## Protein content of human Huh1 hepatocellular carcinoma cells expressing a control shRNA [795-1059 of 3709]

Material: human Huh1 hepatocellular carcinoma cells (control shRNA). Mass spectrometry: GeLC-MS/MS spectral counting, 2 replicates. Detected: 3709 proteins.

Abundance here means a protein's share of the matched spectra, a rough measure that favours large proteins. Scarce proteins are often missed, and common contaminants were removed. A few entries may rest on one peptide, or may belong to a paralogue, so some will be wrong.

Rank,Gene name,Name,Share (ppm)
795,GLUD2,"Glutamate dehydrogenase 2, mitochondrial",280
796,RPL27,Large ribosomal subunit protein eL27,280
797,RCC2,Protein RCC2,280
798,PSMD12,26S proteasome non-ATPase regulatory subunit 12,280
799,CAST,Calpastatin,280
800,KIF11,Kinesin-like protein KIF11,280
801,ELP1,Elongator complex protein 1,280
802,HPD,4-hydroxyphenylpyruvate dioxygenase,280
803,GLO1,Lactoylglutathione lyase,280
804,PSMB4,Proteasome subunit beta type-4,280
805,SRP14,Signal recognition particle 14 kDa protein,280
806,RNH1,Ribonuclease inhibitor,280
807,RPL8,Large ribosomal subunit protein uL2,280
808,BCAP31,B-cell receptor-associated protein 31,280
809,CACYBP,Calcyclin-binding protein,280
810,CASK,Peripheral plasma membrane protein CASK,280
811,NUP214,Nuclear pore complex protein Nup214,280
812,SRSF3,Serine/arginine-rich splicing factor 3,280
813,ROCK1,Rho-associated protein kinase 1,280
814,AK4,"Adenylate kinase 4, mitochondrial",280
815,LBR,Delta(14)-sterol reductase LBR,280
816,AKAP9,A-kinase anchor protein 9,280
817,RPL18A,Large ribosomal subunit protein eL20,280
818,SORD,Sorbitol dehydrogenase,280
819,SPAG9,C-Jun-amino-terminal kinase-interacting protein 4,280
820,NAXE,NAD(P)H-hydrate epimerase,280
821,TOP1,DNA topoisomerase 1,270
822,USP24,Ubiquitin carboxyl-terminal hydrolase 24,270
823,RPL30,Large ribosomal subunit protein eL30,270
824,SAR1A,Small COPII coat GTPase SAR1A,270
825,RPS15A,Small ribosomal subunit protein uS8,270
826,DNM1,Dynamin-1,270
827,DLAT,"Dihydrolipoyllysine-residue acetyltransferase component of pyruvate dehydrogenase complex, mitochondrial",270
828,PRPS1,Ribose-phosphate pyrophosphokinase 1,270
829,RAB6A,Ras-related protein Rab-6A,270
830,EIF6,Eukaryotic translation initiation factor 6,270
831,VIRMA,Protein virilizer homolog,270
832,AP3D1,AP-3 complex subunit delta-1,270
833,PTGES2,Prostaglandin E synthase 2,270
834,RIF1,Telomere-associated protein RIF1,270
835,RAP1B,Ras-related protein Rap-1b,270
836,EIF3I,Eukaryotic translation initiation factor 3 subunit I,270
837,MGST1,Microsomal glutathione S-transferase 1,270
838,RPL11,Large ribosomal subunit protein uL5,270
839,GSTO1,Glutathione S-transferase omega-1,270
840,HPRT1,Hypoxanthine-guanine phosphoribosyltransferase,270
841,MAOB,Amine oxidase [flavin-containing] B,270
842,NUP98,Nuclear pore complex protein Nup98-Nup96,270
843,PLIN2,Perilipin-2,270
844,RABL6,Rab-like protein 6,270
845,RAB11A,Ras-related protein Rab-11A,270
846,BAZ1B,Tyrosine-protein kinase BAZ1B,260
847,TXN,Thioredoxin,260
848,SRSF1,Serine/arginine-rich splicing factor 1,260
849,APMAP,Adipocyte plasma membrane-associated protein,260
850,H1-1,Histone H1.1,260
851,PCBP3,Poly(rC)-binding protein 3,260
852,MAN2A1,Alpha-mannosidase 2,260
853,TARDBP,TAR DNA-binding protein 43,260
854,TP53BP1,TP53-binding protein 1,260
855,PPM1G,Protein phosphatase 1G,260
856,PLIN3,Perilipin-3,260
857,PSMC6,26S proteasome regulatory subunit 10B,260
858,DYNC1LI1,Cytoplasmic dynein 1 light intermediate chain 1,260
859,BCLAF1,Bcl-2-associated transcription factor 1,260
860,RPS6KA3,Ribosomal protein S6 kinase alpha-3,260
861,TOP2B,DNA topoisomerase 2-beta,260
862,RBM39,RNA-binding protein 39,260
863,VIL1,Villin-1,260
864,STT3A,Dolichyl-diphosphooligosaccharide--protein glycosyltransferase subunit STT3A,260
865,RPLP0P6,Putative ribosomal protein uL10-like,260
866,AHSA1,Activator of 90 kDa heat shock protein ATPase homolog 1,260
867,ACTR2,Actin-related protein 2,260
868,COPG2,Coatomer subunit gamma-2,260
869,CDC5L,Cell division cycle 5-like protein,260
870,MVP,Major vault protein,260
871,EIF3H,Eukaryotic translation initiation factor 3 subunit H,260
872,SSBP1,"Single-stranded DNA-binding protein, mitochondrial",260
873,PREP,Prolyl endopeptidase,260
874,MMS19,MMS19 nucleotide excision repair protein homolog,260
875,ATAD3A,ATPase family AAA domain-containing protein 3A,260
876,FEN1,Flap endonuclease 1,260
877,EIF4G2,Eukaryotic translation initiation factor 4 gamma 2,260
878,TXLNA,Alpha-taxilin,250
879,PSAT1,Phosphoserine aminotransferase,250
880,ERO1A,ERO1-like protein alpha,250
881,CMPK1,UMP-CMP kinase,250
882,EIF3M,Eukaryotic translation initiation factor 3 subunit M,250
883,HADH,"Hydroxyacyl-coenzyme A dehydrogenase, mitochondrial",250
884,CYC1,"Cytochrome c1, heme protein, mitochondrial",250
885,SEPTIN2,Septin-2,250
886,NOP2,28S rRNA (cytosine(4447)-C(5))-methyltransferase,250
887,EEF1B2,Elongation factor 1-beta,250
888,SRP68,Signal recognition particle subunit SRP68,250
889,RAB11B,Ras-related protein Rab-11B,250
890,API5,Apoptosis inhibitor 5,250
891,HSPE1,"10 kDa heat shock protein, mitochondrial",250
892,UBE2V2,Ubiquitin-conjugating enzyme E2 variant 2,250
893,SEPTIN7,Septin-7,250
894,SMARCC1,SWI/SNF complex subunit SMARCC1,250
895,OGA,Protein O-GlcNAcase,250
896,CRYZ,Quinone oxidoreductase,250
897,EMC1,ER membrane protein complex subunit 1,250
898,CDK1,Cyclin-dependent kinase 1,250
899,GAPVD1,GTPase-activating protein and VPS9 domain-containing protein 1,250
900,PSMC1,26S proteasome regulatory subunit 4,250
901,UNC45A,Protein unc-45 homolog A,250
902,NACA,"Nascent polypeptide-associated complex subunit alpha, muscle-specific form",250
903,CSTF3,Cleavage stimulation factor subunit 3,250
904,GTF3C1,General transcription factor 3C polypeptide 1,250
905,RGPD3,RanBP2-like and GRIP domain-containing protein 3,250
906,TTC37,Tetratricopeptide repeat protein 37,250
907,SCFD1,Sec1 family domain-containing protein 1,250
908,TRIM25,E3 ubiquitin/ISG15 ligase TRIM25,240
909,RAB3GAP1,Rab3 GTPase-activating protein catalytic subunit,240
910,RBBP4,Histone-binding protein RBBP4,240
911,GSPT2,Eukaryotic peptide chain release factor GTP-binding subunit ERF3B,240
912,ACAD9,"Complex I assembly factor ACAD9, mitochondrial",240
913,S100A10,Protein S100-A10,240
914,PICALM,Phosphatidylinositol-binding clathrin assembly protein,240
915,GNPDA1,Glucosamine-6-phosphate deaminase 1,240
916,RPL28,Large ribosomal subunit protein eL28,240
917,ANKRD17,Ankyrin repeat domain-containing protein 17,240
918,ALDH1L1,Cytosolic 10-formyltetrahydrofolate dehydrogenase,240
919,RAB3GAP2,Rab3 GTPase-activating protein non-catalytic subunit,240
920,MAPK1,Mitogen-activated protein kinase 1,240
921,TXNDC5,Thioredoxin domain-containing protein 5,240
922,ATP2A3,Sarcoplasmic/endoplasmic reticulum calcium ATPase 3,240
923,NUDC,Nuclear migration protein nudC,240
924,ANP32B,Acidic leucine-rich nuclear phosphoprotein 32 family member B,240
925,PPA2,"Inorganic pyrophosphatase 2, mitochondrial",240
926,PDHA1,"Pyruvate dehydrogenase E1 component subunit alpha, somatic form, mitochondrial",240
927,GCLM,Glutamate--cysteine ligase regulatory subunit,240
928,PRPF40A,Pre-mRNA-processing factor 40 homolog A,240
929,COX4I1,"Cytochrome c oxidase subunit 4 isoform 1, mitochondrial",240
930,TCOF1,Treacle protein,240
931,SIN3A,Paired amphipathic helix protein Sin3a,240
932,MTDH,Protein LYRIC,240
933,TXNL1,Thioredoxin-like protein 1,240
934,HACD3,Very-long-chain (3R)-3-hydroxyacyl-CoA dehydratase 3,240
935,ELAC2,Zinc phosphodiesterase ELAC protein 2,240
936,GNB1,Guanine nucleotide-binding protein G(I)/G(S)/G(T) subunit beta-1,240
937,TMEM2,Cell surface hyaluronidase,240
938,SAE1,SUMO-activating enzyme subunit 1,240
939,UGT2B4,UDP-glucuronosyltransferase 2B4,240
940,NHERF1,Na(+)/H(+) exchange regulatory cofactor NHE-RF1,240
941,BIRC6,Dual E2 ubiquitin-conjugating enzyme/E3 ubiquitin-protein ligase BIRC6,240
942,RAB8A,Ras-related protein Rab-8A,240
943,TRIP12,E3 ubiquitin-protein ligase TRIP12,240
944,CRK,Adapter molecule crk,240
945,RNF40,E3 ubiquitin-protein ligase BRE1B,240
946,PCMT1,Protein-L-isoaspartate(D-aspartate) O-methyltransferase,240
947,SRM,Spermidine synthase,240
948,ATP2B4,Plasma membrane calcium-transporting ATPase 4,240
949,CUL3,Cullin-3,240
950,RAB35,Ras-related protein Rab-35,240
951,U2AF1,Splicing factor U2AF 35 kDa subunit,240
952,UFL1,E3 UFM1-protein ligase 1,240
953,PSMD14,26S proteasome non-ATPase regulatory subunit 14,240
954,ITGAV,Integrin alpha-V,240
955,EXOC4,Exocyst complex component 4,240
956,LRRFIP1,Leucine-rich repeat flightless-interacting protein 1,240
957,AKAP12,A-kinase anchor protein 12,240
958,HSP90AA4P,Putative heat shock protein HSP 90-alpha A4,240
959,WASHC2A,WASH complex subunit 2A,240
960,TOMM22,Mitochondrial import receptor subunit TOM22 homolog,240
961,ANK2,Ankyrin-2,240
962,UBQLN1,Ubiquilin-1,240
963,RAB2A,Ras-related protein Rab-2A,240
964,RBBP7,Histone-binding protein RBBP7,240
965,STAG2,Cohesin subunit SA-2,230
966,TPT1,Translationally-controlled tumor protein,230
967,ATAD3B,ATPase family AAA domain-containing protein 3B,230
968,NUDT21,Cleavage and polyadenylation specificity factor subunit 5,230
969,CAPNS1,Calpain small subunit 1,230
970,MOGS,Mannosyl-oligosaccharide glucosidase,230
971,EIF5,Eukaryotic translation initiation factor 5,230
972,PDCD11,Protein RRP5 homolog,230
973,RGPD4,RanBP2-like and GRIP domain-containing protein 4,230
974,MYOF,Myoferlin,230
975,PNN,Pinin,230
976,TPD52L2,Tumor protein D54,230
977,CPD,Carboxypeptidase D,230
978,RPL32,Large ribosomal subunit protein eL32,230
979,NRCAM,Neuronal cell adhesion molecule,230
980,SNRPN,Small nuclear ribonucleoprotein-associated protein N,230
981,SNRPB,Small nuclear ribonucleoprotein-associated proteins B and B',230
982,HARS,"Histidine--tRNA ligase, cytoplasmic",230
983,PSMA5,Proteasome subunit alpha type-5,230
984,EIF3F,Eukaryotic translation initiation factor 3 subunit F,230
985,DDX23,Probable ATP-dependent RNA helicase DDX23,230
986,RUVBL1,RuvB-like 1,230
987,SSR4,Translocon-associated protein subunit delta,230
988,PSMB7,Proteasome subunit beta type-7,230
989,MPP6,MAGUK p55 subfamily member 6,230
990,CNP,"2',3'-cyclic-nucleotide 3'-phosphodiesterase",230
991,CALD1,Caldesmon,230
992,SRC,Proto-oncogene tyrosine-protein kinase Src,230
993,RBM12,RNA-binding protein 12,230
994,CEBPZ,CCAAT/enhancer-binding protein zeta,230
995,CHORDC1,Cysteine and histidine-rich domain-containing protein 1,230
996,HGD,"Homogentisate 1,2-dioxygenase",230
997,PRKAR2A,cAMP-dependent protein kinase type II-alpha regulatory subunit,230
998,NAA25,"N-alpha-acetyltransferase 25, NatB auxiliary subunit",230
999,TUBAL3,Tubulin alpha chain-like 3,230
1000,FABP5,Fatty acid-binding protein 5,230
1001,SOD1,Superoxide dismutase [Cu-Zn],230
1002,RPS10,Small ribosomal subunit protein eS10,230
1003,WASHC5,WASH complex subunit 5,230
1004,ARFGEF2,Brefeldin A-inhibited guanine nucleotide-exchange protein 2,230
1005,IQGAP3,Ras GTPase-activating-like protein IQGAP3,230
1006,FH,"Fumarate hydratase, mitochondrial",230
1007,IDH3A,"Isocitrate dehydrogenase [NAD] subunit alpha, mitochondrial",230
1008,ATP5PD,"ATP synthase peripheral stalk subunit d, mitochondrial",230
1009,SNRPA1,U2 small nuclear ribonucleoprotein A',230
1010,RAP1A,Ras-related protein Rap-1A,220
1011,CTPS1,CTP synthase 1,220
1012,INTS3,Integrator complex subunit 3,220
1013,BAZ1A,Bromodomain adjacent to zinc finger domain protein 1A,220
1014,NUP188,Nucleoporin NUP188,220
1015,UBE4A,Ubiquitin conjugation factor E4 A,220
1016,TPM3,Tropomyosin alpha-3 chain,220
1017,CMBL,Carboxymethylenebutenolidase homolog,220
1018,APRT,Adenine phosphoribosyltransferase,220
1019,TSR1,Pre-rRNA-processing protein TSR1 homolog,220
1020,RPS25,Small ribosomal subunit protein eS25,220
1021,HSD17B10,3-hydroxyacyl-CoA dehydrogenase type-2,220
1022,ALDH3A1,"Aldehyde dehydrogenase, dimeric NADP-preferring",220
1023,DDX54,ATP-dependent RNA helicase DDX54,220
1024,MARCKS,Myristoylated alanine-rich C-kinase substrate,220
1025,ALDH1B1,"Aldehyde dehydrogenase X, mitochondrial",220
1026,RPS19,Small ribosomal subunit protein eS19,220
1027,ANP32A,Acidic leucine-rich nuclear phosphoprotein 32 family member A,220
1028,SF3A3,Splicing factor 3A subunit 3,220
1029,MAGED2,Melanoma-associated antigen D2,220
1030,CAPZB,F-actin-capping protein subunit beta,220
1031,CLIC4,Chloride intracellular channel protein 4,220
1032,GOLGA2,Golgin subfamily A member 2,220
1033,PPP6R3,Serine/threonine-protein phosphatase 6 regulatory subunit 3,220
1034,CARS1,"Cysteine--tRNA ligase, cytoplasmic",220
1035,PTCD3,Small ribosomal subunit protein mS39,220
1036,PSMD13,26S proteasome non-ATPase regulatory subunit 13,220
1037,RAB8B,Ras-related protein Rab-8B,220
1038,RAP1BL,Ras-related protein Rap-1b-like protein,220
1039,RAB21,Ras-related protein Rab-21,220
1040,SULT1A3,Sulfotransferase 1A3,220
1041,CAPRIN1,Caprin-1,220
1042,MCCC1,"Methylcrotonoyl-CoA carboxylase subunit alpha, mitochondrial",220
1043,SEC22B,Vesicle-trafficking protein SEC22b,220
1044,APEH,Acylamino-acid-releasing enzyme,220
1045,OSBP,Oxysterol-binding protein 1,220
1046,SUCLG2,"Succinate--CoA ligase [GDP-forming] subunit beta, mitochondrial",220
1047,S100P,Protein S100-P,220
1048,PLCG1,"1-phosphatidylinositol 4,5-bisphosphate phosphodiesterase gamma-1",210
1049,TST,Thiosulfate sulfurtransferase,210
1050,WASHC2C,WASH complex subunit 2C,210
1051,CBX3,Chromobox protein homolog 3,210
1052,ANKHD1,Ankyrin repeat and KH domain-containing protein 1,210
1053,H2AZ1,Histone H2A.Z,210
1054,DKC1,H/ACA ribonucleoprotein complex subunit DKC1,210
1055,RSL1D1,Ribosomal L1 domain-containing protein 1,210
1056,PGK2,Phosphoglycerate kinase 2,210
1057,ESD,S-formylglutathione hydrolase,210
1058,NOC2L,Nucleolar complex protein 2 homolog,210
1059,LACTB2,Endoribonuclease LACTB2,210